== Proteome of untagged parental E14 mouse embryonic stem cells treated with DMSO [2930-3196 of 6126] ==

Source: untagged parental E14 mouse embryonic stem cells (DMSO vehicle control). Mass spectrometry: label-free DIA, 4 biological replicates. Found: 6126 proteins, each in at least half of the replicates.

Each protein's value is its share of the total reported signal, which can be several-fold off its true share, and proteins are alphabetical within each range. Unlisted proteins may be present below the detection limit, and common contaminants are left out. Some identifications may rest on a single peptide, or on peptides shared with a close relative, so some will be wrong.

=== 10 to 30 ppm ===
ATP-binding cassette sub-family D member 3 (Abcd3); Short/branched chain specific acyl-CoA dehydrogenase, mitochondrial (Acadsb); Acetyl-CoA acetyltransferase, mitochondrial (Acat1); Acyl-coenzyme A thioesterase 3 (Acot3); Activity-dependent neuroprotector homeobox protein 2 (Adnp2); Angiogenic factor with G patch and FHA domains 1 (Aggf1); Adenylate kinase isoenzyme 6 (Ak6); Aldehyde dehydrogenase, dimeric NADP-preferring (Aldh3a1); Succinate-semialdehyde dehydrogenase, mitochondrial (Aldh5a1).
Anaphase-promoting complex subunit 1 (Anapc1); Anaphase-promoting complex subunit 10 (Anapc10); Anaphase-promoting complex subunit 7 (Anapc7); Ankyrin repeat and LEM domain-containing protein 2 (Ankle2); AP-1 complex subunit gamma-1 (Ap1g1); AP-1 complex subunit mu-1 (Ap1m1); AP-3 complex subunit delta-1 (Ap3d1); ADP-ribosylation factor 4 (Arf4); AT-rich interactive domain-containing protein 3B (Arid3b).
AT-rich interactive domain-containing protein 5B (Arid5b); ADP-ribosylation factor-like protein 2 (Arl2); BAG family molecular chaperone regulator 1 (Bag1); 2-oxoisovalerate dehydrogenase subunit beta, mitochondrial (Bckdhb); Protein BRICK1 (Brk1); Calpain small subunit 1 (Capns1); Chromobox protein homolog 7 (Cbx7); Coiled-coil and C2 domain-containing protein 1A (Cc2d1a); PAT complex subunit CCDC47 (Ccdc47).
Coiled-coil domain-containing protein 93 (Ccdc93); Cyclin-T2 (Ccnt2); CD151 antigen (Cd151); Serine/threonine-protein kinase MRCK beta (Cdc42bpb); Cell division cycle-associated protein 2 (Cdca2); Cyclin-dependent kinase 13 (Cdk13); DNA replication factor Cdt1 (Cdt1); Chromatin remodeling regulator CECR2 (Cecr2); Centromere-associated protein E (Cenpe).
Centrosomal protein 43 (Cep43); Centrosomal protein of 68 kDa (Cep68); Ceramide synthase 2 (Cers2); Ceramide transfer protein (Cert1); Centrin-2 (Cetn2); Cilia- and flagella-associated protein 36 (Cfap36); Chromodomain-helicase-DNA-binding protein 2 (Chd2/Chd1); Chromosome transmission fidelity protein 18 homolog (Chtf18); Citramalyl-CoA lyase, mitochondrial (Clybl).
Cytochrome c oxidase subunit 6A1, mitochondrial (Cox6a1); Quinone oxidoreductase-like protein 1 (Cryzl1); Pre-mRNA-splicing factor CWC22 homolog (Cwc22); Lariat debranching enzyme (Dbr1); DDB1- and CUL4-associated factor 8 (Dcaf8); mRNA-decapping enzyme 1A (Dcp1a); Triacylglycerol hydrolase DDHD2 (Ddhd2); ATP-dependent DNA helicase DDX11 (Ddx11); ATP-dependent DNA helicase DDX31 (Ddx31).
ATP-dependent RNA helicase DDX3Y (Ddx3y); Probable ATP-dependent RNA helicase DDX41 (Ddx41); Sphingolipid delta(4)-desaturase DES1 (Degs1); Deoxyhypusine synthase (Dhps); Protein diaphanous homolog 2 (Diaph2); Dynein axonemal assembly factor 10 (Dnaaf10); DnaJ homolog subfamily C member 3 (Dnajc3); Dihydropyrimidinase-related protein 5 (Dpysl5); Desmoplakin (Dsp).
tRNA-dihydrouridine(20) synthase [NAD(P)+]-like (Dus2); EH domain-containing protein 4 (Ehd4); Histone-lysine N-methyltransferase EHMT1 (Ehmt1); Eukaryotic translation initiation factor 4E type 2 (Eif4e2); ELAV-like protein 2 (Elavl2); Enolase-phosphatase E1 (Enoph1); N-acetyltransferase ESCO2 (Esco2); Exosome complex component RRP40 (Exosc3); Exosome complex exonuclease RRP42 (Exosc7).
F-box only protein 22 (Fbxo22); NADPH:adrenodoxin oxidoreductase, mitochondrial (Fdxr); Fermitin family homolog 2 (Fermt2); Fidgetin-like protein 1 (Fignl1); 40S small subunit processome assembly factor 1 (Fsaf1); Alpha-ketoglutarate-dependent dioxygenase FTO (Fto); GA-binding protein subunit beta-2 (Gabpb2); Glutamine amidotransferase-like class 1 domain-containing protein 1 (Gatd1); Glutamate--cysteine ligase regulatory subunit (Gclm).
Germ cell nuclear acidic protein (Gcna); Gem-associated protein 6 (Gemin6); GRB10-interacting GYF protein 1 (Gigyf1); Gap junction beta-3 protein (Gjb3); Beta-galactosidase (Glb1); Glucocorticoid modulatory element-binding protein 2 (Gmeb2); Golgin subfamily A member 3 (Golga3); Golgi phosphoprotein 3-like (Golph3l); Golgi reassembly-stacking protein 2 (Gorasp2).
G patch domain-containing protein 4 (Gpatch4); Retinoic acid-induced protein 3 (Gprc5a); General transcription factor IIH subunit 5 (Gtf2h5); HAUS augmin-like complex subunit 8 (Haus8); Histone deacetylase 2 (Hdac2); E3 ubiquitin-protein ligase HECTD1 (Hectd1); Protein HGH1 homolog (Hgh1); Hypermethylated in cancer 2 protein (Hic2); Helicase-like transcription factor (Hltf).
Hydroxymethylglutaryl-CoA lyase, mitochondrial (Hmgcl); (3R)-3-hydroxyacyl-CoA dehydrogenase (Hsd17b8); Isopentenyl-diphosphate Delta-isomerase 1 (Idi1); Interferon-related developmental regulator 1 (Ifrd1); Scaffold protein ILK (Ilk); Integrator complex subunit 4 (Ints4); KAT8 regulatory NSL complex subunit 2 (Kansl2); Katanin p60 ATPase-containing subunit A1 (Katna1); Lysine-specific demethylase 5C (Kdm5c/Kdm5b).
Uncharacterized protein KIAA2013 (Kiaa2013); Kinesin-like protein KIF20A (Kif20a); Kinesin-like protein KIF20B (Kif20b); Mast/stem cell growth factor receptor Kit (Kit); Krueppel-like factor 13 (Klf13); Krueppel-like factor 4 (Klf4); Importin subunit alpha-3 (Kpna4); Protein KRI1 homolog (Kri1); L-2-hydroxyglutarate dehydrogenase, mitochondrial (L2hgdh).
Lethal(3)malignant brain tumor-like protein 2 (L3mbtl2); Laminin subunit alpha-5 (Lama5); Inner nuclear membrane protein Man1 (Lemd3); Mitochondrial proton/calcium exchanger protein (Letm1); Lethal(2) giant larvae protein homolog 1 (Llgl1); Endoplasmic reticulum junction formation protein lunapark (Lnpk); Leucine-rich repeat and calponin homology domain-containing protein 4 (Lrch4); Lanosterol synthase (Lss); LYR motif-containing protein 4 (Lyrm4).
m-AAA protease-interacting protein 1, mitochondrial (Maip1); Dual specificity mitogen-activated protein kinase kinase 4 (Map2k4); Dual specificity mitogen-activated protein kinase kinase 6 (Map2k6); Dual specificity mitogen-activated protein kinase kinase 7 (Map2k7); Myc-associated zinc finger protein (Maz); Induced myeloid leukemia cell differentiation protein Mcl-1 homolog (Mcl1); Malignant T-cell-amplified sequence 1 (Mcts1); Mediator of RNA polymerase II transcription subunit 17 (Med17); Mediator of RNA polymerase II transcription subunit 19 (Med19).
Mediator of RNA polymerase II transcription subunit 22 (Med22); Mediator of RNA polymerase II transcription subunit 29 (Med29); Maternal embryonic leucine zipper kinase (Melk); [F-actin]-monooxygenase MICAL1 (Mical1); MICOS complex subunit MIC13 (Micos13); Mitochondrial dynamics protein MID51 (Mief1); DNA mismatch repair protein Mlh1 (Mlh1); Neprilysin (Mme); Mannosyl-oligosaccharide glucosidase (Mogs).
MAGUK p55 subfamily member 7 (Mpp7); Double-strand break repair protein MRE11 (Mre11); Large ribosomal subunit protein bL33m (Mrpl33); Small ribosomal subunit protein mS31 (Mrps31); Phosphatidylinositol-3-phosphate phosphatase MTMR7 (Mtmr7); Poly(A) RNA polymerase, mitochondrial (Mtpap); Protein MTSS 2 (Mtss2/Mtss1); Multivesicular body subunit 12A (Mvb12a); Myeloid-associated differentiation marker (Myadm).
Unconventional myosin-Ia (Myo1a/Myo1b); Unconventional myosin-Ib (Myo1b); N-alpha-acetyltransferase 25, NatB auxiliary subunit (Naa25); NEDD8-activating enzyme E1 regulatory subunit (Nae1); Nuclear receptor corepressor 2 (Ncor2); NADH dehydrogenase [ubiquinone] 1 beta subcomplex subunit 3 (Ndufb3); Neugrin (Ngrn); Nucleoside diphosphate kinase homolog 7 (Nme7); Polynucleotide 5'-hydroxyl-kinase NOL9 (Nol9).
Nucleolar MIF4G domain-containing protein 1 (Nom1); Nardilysin (Nrdc); 5'-nucleotidase (Nt5e); Nuclear pore complex protein Nup160 (Nup160); Opioid growth factor receptor (Ogfr); Oxysterol-binding protein-related protein 9 (Osbpl9); Partitioning defective 3 homolog (Pard3); Partitioning defective 6 homolog beta (Pard6b); Protein PAT1 homolog 1 (Patl1).
Protein PBDC1 (Pbdc1); Pyruvate carboxylase, mitochondrial (Pc); Protein-L-isoaspartate(D-aspartate) O-methyltransferase (Pcmt1); Peroxisomal targeting signal 1 receptor (Pex5); Phosphatase and actin regulator 4 (Phactr4); Phosphatidylinositol 5-phosphate 4-kinase type-2 beta (Pip4k2b); Phosphatidylinositol 5-phosphate 4-kinase type-2 gamma (Pip4k2c); Type 1 phosphatidylinositol 4,5-bisphosphate 4-phosphatase (Pip4p1); Serine/threonine-protein kinase N2 (Pkn2).
1-phosphatidylinositol 4,5-bisphosphate phosphodiesterase gamma-2 (Plcg2); Polyamine-modulated factor 1-binding protein 1 (Pmfbp1); DNA polymerase epsilon subunit 4 (Pole4); DNA-directed RNA polymerase I subunit RPA43 (Polr1f); Phostensin (Ppp1r18); Serine/threonine-protein phosphatase 4 catalytic subunit (Ppp4c); Serine/threonine-protein phosphatase 6 regulatory subunit 1 (Ppp6r1); Guanine nucleotide-exchange factor SEC12 (Preb); Interferon-inducible double-stranded RNA-dependent protein kinase activator A (Prkra).
Homologous-pairing protein 2 homolog (Psmc3ip); Protein tyrosine phosphatase type IVA 1 (Ptp4a1); Serine/threonine-protein phosphatase 2A activator (Ptpa); Splicing factor C9orf78 homolog (Q3TQI7); Uncharacterized protein C12orf56 homolog (Q8CCC3); Ras-related protein Rab-2A (Rab2a); Ras-related protein Rab-9A (Rab9a); Prenylated Rab acceptor protein 1 (Rabac1); DNA repair protein RAD51 homolog 1 (Rad51).
Ran-binding protein 10 (Ranbp10); Probable arginine--tRNA ligase, mitochondrial (Rars2); E3 ubiquitin-protein ligase RBBP6 (Rbbp6); Ribosomal biogenesis factor (Rbis); Retinol-binding protein 1 (Rbp1); Reticulocalbin-2 (Rcn2); Homeobox protein Rhox5 (Rhox5); Reactive oxygen species modulator 1 (Romo1); Oxygen-regulated protein 1 (Rp1).
Ribonuclease P protein subunit p30 (Rpp30); Pseudouridylate synthase RPUSD2 (Rpusd2); Sorting and assembly machinery component 50 homolog (Samm50); Serine--tRNA ligase, mitochondrial (Sars2); Sodium channel and clathrin linker 1 (Sclt1); 26S proteasome complex subunit SEM1 (Sem1); Solute carrier family 12 member 4 (Slc12a4/Slc12a7); Mitochondrial 2-oxoglutarate/malate carrier protein (Slc25a11); Mothers against decapentaplegic homolog 1 (Smad1/Smad2/Smad3).
Nonsense-mediated mRNA decay factor SMG9 (Smg9); Small integral membrane protein 20 (Smim20); Smad nuclear-interacting protein 1 (Snip1); Sequestosome-1 (Sqstm1); S1 RNA-binding domain-containing protein 1 (Srbd1); Proto-oncogene tyrosine-protein kinase Src (Src/Yes1); Splicing regulatory glutamine/lysine-rich protein 1 (Srek1); Serum response factor-binding protein 1 (Srfbp1); Microtubule nucleation factor SSNA1 (Ssna1).
Signal transducer and activator of transcription 3 (Stat3); Double-stranded RNA-binding protein Staufen homolog 1 (Stau1); Serine/threonine-protein kinase 3 (Stk3); Pre-mRNA-splicing factor SYF2 (Syf2); Transcription initiation factor TFIID subunit 10 (Taf10); TATA box-binding protein-associated factor RNA polymerase I subunit C (Taf1c); Threonine--tRNA ligase, mitochondrial (Tars2); TATA-box-binding protein (Tbp); Tyrosyl-DNA phosphodiesterase 2 (Tdp2).
Methylcytosine dioxygenase TET2 (Tet2); Transcription factor E3 (Tfe3); Mitochondrial import inner membrane translocase subunit Tim17-B (Timm17b); TLE family member 5 (Tle5); Transmembrane protein 263 (Tmem263); Thioredoxin-related transmembrane protein 2 (Tmx2); Transportin-2 (Tnpo2); TNF receptor-associated factor 6 (Traf6); Tastin (Troap).
U5 small nuclear ribonucleoprotein TSSC4 (Tssc4); Tetratricopeptide repeat protein 4 (Ttc4); Dual specificity protein kinase TTK (Ttk); Thioredoxin domain-containing protein 5 (Txndc5); Ubiquitin-like modifier-activating enzyme 5 (Uba5); Ubiquitin-conjugating enzyme E2 C (Ube2c); Ubiquitin-conjugating enzyme E2 R2 (Ube2r2/Cdc34); Ubiquitin domain-containing protein UBFD1 (Ubfd1); E3 ubiquitin-protein ligase UBR2 (Ubr2).
Ubiquitin-fold modifier 1 (Ufm1); Serine/threonine-protein kinase ULK1 (Ulk1); Protein unc-119 homolog A (Unc119); Nucleolar pre-ribosomal-associated protein 1 (Urb1); Upstream stimulatory factor 2 (Usf2); Ubiquitin carboxyl-terminal hydrolase 8 (Usp8); Vacuolar protein-sorting-associated protein 25 (Vps25); Vacuolar protein sorting-associated protein 26B (Vps26b); WD repeat-containing protein 37 (Wdr37).
WD repeat-containing protein 82 (Wdr82); Protein YIPF5 (Yipf5); YTH domain-containing protein 1 (Ythdc1); Zinc finger CCHC domain-containing protein 10 (Zcchc10); Zinc finger protein 120 (Zfp120); E3 ubiquitin-protein ligase ZNRF2 (Znrf2).